CTP synthase (EGM_00545), Macaca fascicularis

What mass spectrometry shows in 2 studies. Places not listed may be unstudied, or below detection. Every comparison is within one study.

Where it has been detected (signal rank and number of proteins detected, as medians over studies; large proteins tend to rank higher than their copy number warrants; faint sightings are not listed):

* cerebral cortex; no. 1100 of 5300 (1 study)
* spinal cord; no. 1200 of 5200 (1 study)
* liver; no. 2600 of 4300 (1 study)